== Mus musculus Pleckstrin homology domain-containing family M member 2 (Plekhm2) ==

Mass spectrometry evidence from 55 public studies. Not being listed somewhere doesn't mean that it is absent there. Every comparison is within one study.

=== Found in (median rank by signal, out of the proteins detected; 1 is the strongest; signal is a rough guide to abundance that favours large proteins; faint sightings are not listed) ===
• heart left ventricle; #1900 of 5100 (1 study)
• striatum; #3400 of 8800 (1 study)
• podocytes; #3400 of 7400 (1 study)
• astrocytes; #3100 of 6100 (1 study)
• heart; #3000 of 5500 (5 studies, 1700 to 4300)
• spinal cord stem cell cultures; #2900 of 4900 (1 study)
• cortical astrocytes; #3400 of 6500 (1 study)
• left ventricle; #3000 of 4900 (3 studies, 2000 to 3200)
• bone marrow-derived macrophages; #3600 of 7000 (2 studies, 3300 to 3900)
• round spermatids; #3600 of 7000 (1 study)
• sciatic nerve; #3600 of 6700 (2 studies, 2300 to 4800)
• spinal cord macrophages; #4000 of 8400 (1 study)
• cerebral cortex; #4200 of 8600 (1 study)
• left atrium; #3300 of 5300 (2 studies, 3000 to 3600)
• brown adipose tissue; #3100 of 4700 (1 study)
• N9 microglia; #3700 of 6300 (1 study)
• hippocampal neurons; #4100 of 8000 (1 study)
• right atrium; #3500 of 5500 (2 studies, 3200 to 3700)
• liver; #4800 of 9600 (2 studies, 4100 to 5500)
• ML-1 cells; #4100 of 7000 (1 study)
• microglia; #4400 of 7400 (1 study)
• retina; #4400 of 7300 (1 study)
• brain endothelial cells; #3800 of 5500 (1 study)
• cultured microglia; #4400 of 7000 (1 study)
• brain; #4600 of 7600 (7 studies, 2400 to 5700)
• NSC-34 cells; #4200 of 6300 (1 study)
• glomeruli; #5200 of 9700 (1 study)
• embryonic fibroblasts; #5000 of 8800 (3 studies, 4400 to 6100)
• IMG microglial cells; #4900 of 8100 (1 study)
• B cells; #4900 of 7500 (1 study)
• CD8+ T cells; #5000 of 7700 (1 study)
• dorsal root ganglion; #5500 of 8800 (2 studies, 5100 to 5800)
• B16-F10 cells; #5100 of 7400 (1 study)
• Th2 cells; #5000 of 7200 (1 study)
• primary neurons; #5800 of 9200 (1 study)
• kidney; #6300 of 11000 (1 study)
• thalamus; #5700 of 8800 (1 study)
• pancreatic islets; #5600 of 8500 (2 studies, 5400 to 5900)
• BV-2 cells; #5700 of 8100 (1 study)
• kidney glomerulus; #6000 of 8800 (1 study)
• visceral adipose tissue; #6100 of 8700 (1 study)

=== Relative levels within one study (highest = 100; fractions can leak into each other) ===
• sciatic nerve 100, dorsal root ganglion 27, paw skin 19, dorsal spinal cord 18

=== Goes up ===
• activated vs naive [primary B cells from mouse lymph nodes]: quantified only in Activated control (n=3)
• anti-CD40 + IL-4 (40 h) vs naive [B cells purified from lymph nodes of adult C57BL/6 mice]: quantified only in CD40 + IL-4 (n=3)
• anti-IgM + anti-CD40 + IL-4 (40 h) vs naive [B cells purified from lymph nodes of adult C57BL/6 mice]: quantified only in IgM + CD40 + IL-4 (n=3)
• anti-IgM + IL-4 (40 h) vs naive [B cells purified from lymph nodes of adult C57BL/6 mice]: quantified only in IgM + IL-4 (n=3)
• Compound 27 Elovl1 inhibitor (5 days) vs vehicle [cytoplasmic fraction of bone marrow cells from INR leukemic mice co-cultured with bone marrow endothelial cells]: 1.8× (n=3)
• Rbm20 P635L knock-in vs wild type [NP-40 soluble fraction of left ventricles of 14-17 week old mice]: 1.5× (n=6)
• Rbm20 R636Q knock-in vs wild type [NP-40 soluble fraction of left ventricles of 14-17 week old mice]: 1.5× (n=6)
• hepatocyte-specific Atg7 knockout vs control [cytoplasmic fraction of livers from 3-month-old C57BL/6 mice]: 3×
• early pachytene vs zygotene spermatocytes [sorted male germ cells from mouse testis]: 3× (n=3)

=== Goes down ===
• MYCi361 vs untreated, both activated [primary B cells from mouse lymph nodes]: 2.5× (n=3)
• TLR9 ligand added vs none, in wild-type B cells stimulated with anti-IgM and anti-CD40 [splenic CD23+ B cells from mice, purified and stimulated in vitro]: 1.5× (n=4)
• TLR9 ligand added vs none, in Rock1 knockout B cells stimulated with anti-IgM and anti-CD40 [splenic CD23+ B cells from mice, purified and stimulated in vitro]: 1.6× (n=4)
• p62 T352A knock-in vs p62 wild type, both with hepatocyte Atg7 knockout [cytoplasmic fraction of livers from 3-month-old C57BL/6 mice]: 2.3×

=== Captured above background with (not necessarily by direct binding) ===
• LysoTag lysosome IP vs mock IP, wild-type VPS35 [anti-HA pull-downs from immortalized mouse embryonic fibroblasts]: 8.2× (n=6)
• LysoTag lysosome IP vs mock IP, VPS35 D620N [anti-HA pull-downs from immortalized mouse embryonic fibroblasts]: 24× (n=6)
• LysoTag lysosome IP vs mock IP [anti-HA pull-downs from homozygous VPS35 D620N knock-in mouse embryonic fibroblasts]: 6.5× (n=6)

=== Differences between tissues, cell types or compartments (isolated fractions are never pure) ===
• kidney vs brain [Mus musculus]: 1.4× lower (n=2)

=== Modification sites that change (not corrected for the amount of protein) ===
• S238 phosphorylation (Q80TQ5): human ULK1 re-expression vs vector control, both starved in HBSS [ULK1/ULK2 double knockout mouse embryonic fibroblasts]: 11× higher (n=5)
• S423 phosphorylation (Q80TQ5): 32 °C vs 37 °C, both in 350 mOsm/l medium [quiescent primary lung fibroblasts from mice, grown to confluence in culture]: 1.3× higher (n=2)